**SLC37A4 Small ribosomal subunit protein eS25 in Gallus gallus**

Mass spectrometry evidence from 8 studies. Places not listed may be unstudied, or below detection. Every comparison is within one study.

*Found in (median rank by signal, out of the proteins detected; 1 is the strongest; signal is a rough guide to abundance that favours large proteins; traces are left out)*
• brain; no. 130 of 6300 (1 study)
• liver; no. 240 of 5300 (1 study)
• DT40 cells; no. 260 of 4100 (1 study)
• embryonic fibroblasts; no. 360 of 2300 (1 study)
• breast muscle; no. 670 of 1300 (1 study)
• chondrogenic micromass culture; no. 2500 of 5900 (1 study)

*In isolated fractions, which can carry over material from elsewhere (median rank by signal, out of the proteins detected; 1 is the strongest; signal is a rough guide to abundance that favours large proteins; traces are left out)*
• DT40 cells, chromatin; no. 290 of 4200 (1 study)
• pectoralis major muscle, sarcoplasmic reticulum; no. 430 of 1700 (1 study)

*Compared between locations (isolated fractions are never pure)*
• Gallus gallus embryo cells; migrasomes (collagen) vs cell body: 2.6× higher (n=3)